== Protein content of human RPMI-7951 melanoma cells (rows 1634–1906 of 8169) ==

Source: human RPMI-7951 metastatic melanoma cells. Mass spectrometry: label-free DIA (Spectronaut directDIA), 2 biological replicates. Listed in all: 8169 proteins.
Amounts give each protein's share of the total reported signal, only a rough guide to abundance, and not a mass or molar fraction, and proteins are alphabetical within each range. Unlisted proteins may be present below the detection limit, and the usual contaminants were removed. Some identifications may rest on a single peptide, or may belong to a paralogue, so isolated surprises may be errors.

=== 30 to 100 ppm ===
* Aladin (AAAS)
* ATP-binding cassette sub-family F member 2 (ABCF2)
* Medium-chain specific acyl-CoA dehydrogenase, mitochondrial (ACADM)
* Acyl-coenzyme A thioesterase 13 (ACOT13)
* Long-chain-fatty-acid--CoA ligase 4 (ACSL4)
* Adenosine kinase (ADK)
* ADP-ribosylhydrolase ARH3 (ADPRS)
* Arf-GAP domain and FG repeat-containing protein 1 (AGFG1)
* Acylglycerol kinase, mitochondrial (AGK)
* Aldo-keto reductase family 1 member A1 (AKR1A1)
* Methylmalonate-semialdehyde/malonate-semialdehyde dehydrogenase [acylating], mitochondrial (ALDH6A1)
* AP-3 complex subunit sigma-1 (AP3S1)
* Acylamino-acid-releasing enzyme (APEH)
* MICOS complex subunit MIC26 (APOO)
* ADP-ribosylation factor 5 (ARF5)
* Arfaptin-1 (ARFIP1)
* LisH domain-containing protein ARMC9 (ARMC9)
* cAMP-regulated phosphoprotein 19 (ARPP19)
* Probable bifunctional dTTP/UTP pyrophosphatase/methyltransferase protein (ASMTL)
* Copper transport protein ATOX1 (ATOX1)
* ATP synthase F(0) complex subunit j, mitochondrial (ATP5MJ)
* V-type proton ATPase subunit G 1 (ATP6V1G1)
* Large proline-rich protein BAG6 (BAG6)
* Apoptosis regulator BAX (BAX)
* Myc box-dependent-interacting protein 1 (BIN1)
* Bridging integrator 3 (BIN3)
* Golgi-resident adenosine 3',5'-bisphosphate 3'-phosphatase (BPNT2)
* Core-binding factor subunit beta (CBFB)
* Coiled-coil domain-containing protein 12 (CCDC12)
* CD151 antigen (CD151)
* CD2 antigen cytoplasmic tail-binding protein 2 (CD2BP2)
* Leukocyte surface antigen CD47 (CD47)
* CD59 glycoprotein (CD59)
* CD63 antigen (CD63)
* Cyclin-dependent kinase 11A (CDK11A)
* CUGBP Elav-like family member 1 (CELF1)
* Charged multivesicular body protein 1b (CHMP1B)
* Calcineurin B homologous protein 1 (CHP1)
* ATP-dependent Clp protease proteolytic subunit, mitochondrial (CLPP)
* CCR4-NOT transcription complex subunit 1 (CNOT1)
* Protein canopy homolog 3 (CNPY3)
* COP9 signalosome complex subunit 2 (COPS2)
* COP9 signalosome complex subunit 3 (COPS3)
* COP9 signalosome complex subunit 5 (COPS5)
* Cytochrome c oxidase subunit 7C, mitochondrial (COX7C)
* Cleavage and polyadenylation specificity factor subunit 7 (CPSF7)
* Adapter molecule crk (CRK)
* Tyrosine-protein kinase CSK (CSK)
* C-terminal-binding protein 2 (CTBP2)
* Catenin beta-1 (CTNNB1)
* Cullin-2 (CUL2)
* Plasma membrane ascorbate-dependent reductase CYBRD1 (CYBRD1)
* ATP-dependent RNA helicase DDX19A (DDX19A)
* Probable ATP-dependent RNA helicase DDX23 (DDX23)
* Probable ATP-dependent RNA helicase DDX43 (DDX43)
* DNA fragmentation factor subunit alpha (DFFA)
* DnaJ homolog subfamily C member 11 (DNAJC11)
* Dynamin-1-like protein (DNM1L)
* Cytoplasmic dynein 1 light intermediate chain 1 (DYNC1LI1)
* Dynein light chain 1, cytoplasmic (DYNLL1)
* Probable rRNA-processing protein EBP2 (EBNA1BP2)
* Ethylmalonyl-CoA decarboxylase (ECHDC1)
* Enoyl-CoA delta isomerase 1, mitochondrial (ECI1)
* Early endosome antigen 1 (EEA1)
* Eukaryotic translation elongation factor 1 epsilon-1 (EEF1E1)
* ER membrane protein complex subunit 1 (EMC1)
* Echinoderm microtubule-associated protein-like 4 (EML4)
* Alpha-endosulfine (ENSA)
* Ephrin type-A receptor 2 (EPHA2)
* Extended synaptotagmin-2 (ESYT2)
* Exosome complex component RRP41 (EXOSC4)
* Protein NOXP20 (FAM114A1)
* FERM, ARHGEF and pleckstrin domain-containing protein 2 (FARP2)
* F-box/LRR-repeat protein 17 (FBXL17)
* Mitochondrial fission 1 protein (FIS1)
* Peptidyl-prolyl cis-trans isomerase FKBP7 (FKBP7)
* Peptidyl-prolyl cis-trans isomerase FKBP8 (FKBP8)
* Flotillin-2 (FLOT2)
* UDP-glucose 4-epimerase (GALE)
* GTPase-activating protein and VPS9 domain-containing protein 1 (GAPVD1)
* Glutamine amidotransferase-like class 1 domain-containing protein 3, mitochondrial (GATD3)
* Lysosomal acid glucosylceramidase (GBA1)
* Golgi-specific brefeldin A-resistance guanine nucleotide exchange factor 1 (GBF1)
* Glutamate--cysteine ligase regulatory subunit (GCLM)
* Gamma-glutamylcyclotransferase (GGCT)
* Glutaredoxin-related protein 5, mitochondrial (GLRX5)
* Guanine nucleotide-binding protein-like 1 (GNL1)
* Guanine nucleotide-binding protein-like 3 (GNL3)
* N-acetylglucosamine-6-sulfatase (GNS)
* Probable glutathione peroxidase 8 (GPX8)
* Glyoxylate reductase/hydroxypyruvate reductase (GRHPR)
* GrpE protein homolog 1, mitochondrial (GRPEL1)
* Glutamate-rich WD repeat-containing protein 1 (GRWD1)
* General transcription factor IIF subunit 1 (GTF2F1)
* Holocytochrome c-type synthase (HCCS)
* HEAT repeat-containing protein 6 (HEATR6)
* 3-hydroxyisobutyryl-CoA hydrolase, mitochondrial (HIBCH)
* Huntingtin-interacting protein 1 (HIP1)
* Hydroxymethylglutaryl-CoA lyase, mitochondrial (HMGCL)
* Heat shock 70 kDa protein 14 (HSPA14)
* 17S U2 SnRNP complex component HTATSF1 (HTATSF1)
* Serine protease HTRA2, mitochondrial (HTRA2)
* Isoamyl acetate-hydrolyzing esterase 1 homolog (IAH1)
* Isocitrate dehydrogenase [NAD] subunit gamma, mitochondrial (IDH3G)
* Immunoglobulin-binding protein 1 (IGBP1)
* Protein Red (IK)
* Importin-4 (IPO4)
* Interferon regulatory factor 2-binding protein 2 (IRF2BP2)
* Lethal(3)malignant brain tumor-like protein 4 (L3MBTL4)
* Ragulator complex protein LAMTOR2 (LAMTOR2)
* Galectin-3-binding protein (LGALS3BP)
* Protein LSM12 (LSM12)
* U6 snRNA-associated Sm-like protein LSm6 (LSM6)
* Lanosterol synthase (LSS)
* Protein LZIC (LZIC)
* Leucine zipper putative tumor suppressor 1 (LZTS1)
* Dolichyl-diphosphooligosaccharide--protein glycosyltransferase subunit MAGT1 (MAGT1)
* MANSC domain-containing protein 4 (MANSC4)
* N(6)-adenosine-methyltransferase catalytic subunit METTL3 (METTL3)
* Methylmalonyl-CoA mutase, mitochondrial (MMUT)
* Mannose-P-dolichol utilization defect 1 protein (MPDU1)
* Large ribosomal subunit protein uL1m (MRPL1)
* Large ribosomal subunit protein uL11m (MRPL11)
* Large ribosomal subunit protein uL13m (MRPL13)
* Large ribosomal subunit protein mL49 (MRPL49)
* Small ribosomal subunit protein uS11m (MRPS11)
* Small ribosomal subunit protein mS27 (MRPS27)
* Small ribosomal subunit protein uS7m (MRPS7)
* Bifunctional methylenetetrahydrofolate dehydrogenase/cyclohydrolase, mitochondrial (MTHFD2)
* Matrix-remodeling-associated protein 7 (MXRA7)
* Myoferlin (MYOF)
* RNA cytidine acetyltransferase (NAT10)
* Condensin complex subunit 2 (NCAPH)
* NADH dehydrogenase [ubiquinone] 1 alpha subcomplex subunit 10, mitochondrial (NDUFA10)
* NADH dehydrogenase [ubiquinone] 1 beta subcomplex subunit 10 (NDUFB10)
* NADH dehydrogenase [ubiquinone] 1 beta subcomplex subunit 5, mitochondrial (NDUFB5)
* NADH dehydrogenase [ubiquinone] 1 beta subcomplex subunit 9 (NDUFB9)
* Negative elongation factor E (NELFE)
* Nucleolar complex protein 2 homolog (NOC2L)
* Nitric oxide synthase-interacting protein (NOSIP)
* Sterol-4-alpha-carboxylate 3-dehydrogenase, decarboxylating (NSDHL)
* 5'-nucleotidase domain-containing protein 1 (NT5DC1)
* Nucleobindin-1 (NUCB1)
* NudC domain-containing protein 1 (NUDCD1)
* Nuclear pore complex protein Nup214 (NUP214)
* Nucleoporin NUP35 (NUP35)
* Nucleoporin Nup37 (NUP37)
* Nucleoporin Nup43 (NUP43)
* Nuclear pore glycoprotein p62 (NUP62)
* Olfactory receptor 11A1 (OR11A1)
* Oxysterol-binding protein 1 (OSBP)
* Oligosaccharyltransferase complex subunit OSTC (OSTC)
* Polyadenylate-binding protein-interacting protein 1 (PAIP1)
* PEST proteolytic signal-containing nuclear protein (PCNP)
* Choline-phosphate cytidylyltransferase A (PCYT1A)
* PDZ and LIM domain protein 5 (PDLIM5)
* Prefoldin subunit 1 (PFDN1)
* Glycerol-3-phosphate phosphatase (PGP)
* PHD finger protein 6 (PHF6)
* Phosphatidylinositol transfer protein beta isoform (PITPNB)
* Putative phospholipase B-like 2 (PLBD2)
* Pyridoxal phosphate homeostasis protein (PLPBP)
* Bifunctional polynucleotide phosphatase/kinase (PNKP)
* Podocalyxin (PODXL)
* Polymerase delta-interacting protein 3 (POLDIP3)
* DNA-directed RNA polymerase I subunit RPA2 (POLR1B)
* DNA-directed RNA polymerase II subunit RPB2 (POLR2B)
* DNA-directed RNA polymerases I, II, and III subunit RPABC2 (POLR2F)
* DNA-directed RNA polymerases I, II, and III subunit RPABC4 (POLR2K)
* Amidophosphoribosyltransferase (PPAT)
* Protein phosphatase methylesterase 1 (PPME1)
* Serine/threonine-protein phosphatase PP1-gamma catalytic subunit (PPP1CC)
* Protein phosphatase 1 regulatory subunit 12A (PPP1R12A)
* Protein phosphatase 1 regulatory subunit 14B (PPP1R14B)
* Serine/threonine-protein phosphatase 4 catalytic subunit (PPP4C)
* Serine/threonine-protein phosphatase 5 (PPP5C)
* Interferon-inducible double-stranded RNA-dependent protein kinase activator A (PRKRA)
* Serine/threonine-protein kinase PRP4 homolog (PRP4K)
* Exopolyphosphatase PRUNE1 (PRUNE1)
* Proteasome subunit beta type-10 (PSMB10)
* 26S proteasome non-ATPase regulatory subunit 5 (PSMD5)
* Small ribosomal subunit protein mS39 (PTCD3)
* Inactive tyrosine-protein kinase 7 (PTK7)
* Tyrosine-protein phosphatase non-receptor type 1 (PTPN1)
* Glycogen phosphorylase, liver form (PYGL)
* mRNA export factor RAE1 (RAE1)
* Ras-related protein Ral-A (RALA)
* RNA-binding protein 26 (RBM26)
* RNA-binding protein 4 (RBM4)
* Retinol dehydrogenase 11 (RDH11)
* Receptor expression-enhancing protein 5 (REEP5)
* Replication factor C subunit 4 (RFC4)
* RANBP2-like and GRIP domain-containing protein 5/6 (RGPD5)
* GTP-binding protein Rheb (RHEB)
* Rho-related GTP-binding protein RhoG (RHOG)
* Regulator of microtubule dynamics protein 1 (RMDN1)
* E3 ubiquitin-protein ligase BRE1A (RNF20)
* E3 ubiquitin-protein ligase RNF213 (RNF213)
* Rho-associated protein kinase 2 (ROCK2)
* Small ribosomal subunit protein uS14 (RPS29)
* RNA 3'-terminal phosphate cyclase (RTCA)
* RNA polymerase-associated protein RTF1 homolog (RTF1)
* Scaffold attachment factor B2 (SAFB2)
* Small COPII coat GTPase SAR1A (SAR1A)
* Protein scribble homolog (SCRIB)
* Protein SDA1 homolog (SDAD1)
* SEC23-interacting protein (SEC23IP)
* Superkiller complex protein 8 (SKIC8)
* Neutral amino acid transporter A (SLC1A4)
* Large neutral amino acids transporter small subunit 1 (SLC7A5)
* SWI/SNF complex subunit SMARCC2 (SMARCC2)
* Structural maintenance of chromosomes protein 4 (SMC4)
* Nonsense-mediated mRNA decay factor SMG7 (SMG7)
* Survival motor neuron protein (SMN1)
* Spermine synthase (SMS)
* WD40 repeat-containing protein SMU1 (SMU1)
* Beta-2-syntrophin (SNTB2)
* Sorting nexin-6 (SNX6)
* Protein SON (SON)
* Spartin (SPART)
* Spectrin beta chain, non-erythrocytic 4 (SPTBN4)
* Signal recognition particle subunit SRP54 (SRP54)
* Signal recognition particle receptor subunit alpha (SRPRA)
* Serine/arginine-rich splicing factor 4 (SRSF4)
* Signal transducer and activator of transcription 3 (STAT3)
* Transforming acidic coiled-coil-containing protein 1 (TACC1)
* Transgelin-3 (TAGLN3)
* F-box-like/WD repeat-containing protein TBL1X (TBL1X)
* F-box-like/WD repeat-containing protein TBL1XR1 (TBL1XR1)
* Very-long-chain enoyl-CoA reductase (TECR)
* Testin (TES)
* Transcription factor A, mitochondrial (TFAM)
* THO complex subunit 2 (THOC2)
* Thymocyte nuclear protein 1 (THYN1)
* Transmembrane 9 superfamily member 2 (TM9SF2)
* Calcium load-activated calcium channel (TMCO1)
* Porimin (TMEM123)
* Transmembrane protein 126A (TMEM126A)
* Protein disulfide-isomerase TMX3 (TMX3)
* 182 kDa tankyrase-1-binding protein (TNKS1BP1)
* Transportin-2 (TNPO2)
* Transportin-3 (TNPO3)
* Mitochondrial import receptor subunit TOM7 homolog (TOMM7)
* Pachytene checkpoint protein 2 homolog (TRIP13)
* tRNA methyltransferase 10 homolog C (TRMT10C)
* Multifunctional methyltransferase subunit TRM112-like protein (TRMT112)
* Pre-rRNA-processing protein TSR1 homolog (TSR1)
* Tubulin--tyrosine ligase-like protein 12 (TTLL12)
* Tubulin gamma-1 chain (TUBG1)
* Thioredoxin reductase 2, mitochondrial (TXNRD2)
* UDP-N-acetylhexosamine pyrophosphorylase-like protein 1 (UAP1L1)
* Ubiquitin-conjugating enzyme E2 Z (UBE2Z)
* E3 UFM1-protein ligase 1 (UFL1)
* Uridine 5'-monophosphate synthase (UMPS)
* Protein unc-45 homolog A (UNC45A)
* Uridine phosphorylase 1 (UPP1)
* Ubiquitin carboxyl-terminal hydrolase 7 (USP7)
* Ubiquitin carboxyl-terminal hydrolase 9X (USP9X)
* U3 small nucleolar RNA-associated protein 15 homolog (UTP15)
* U3 small nucleolar RNA-associated protein 4 homolog (UTP4)
* Utrophin (UTRN)
* Vesicle-associated membrane protein 7 (VAMP7)
* Actin nucleation-promoting factor WASL (WASL)
* WW domain-binding protein 11 (WBP11)
* WD repeat-containing protein 18 (WDR18)
* pre-mRNA 3' end processing protein WDR33 (WDR33)
* DNA repair protein XRCC1 (XRCC1)
* YLP motif-containing protein 1 (YLPM1)
* YTH domain-containing family protein 3 (YTHDF3)
* Zinc finger CCCH domain-containing protein 15 (ZC3H15)
* Zinc finger RNA-binding protein (ZFR)
* Zinc finger protein 385A (ZNF385A)
* Zinc finger protein ZPR1 (ZPR1)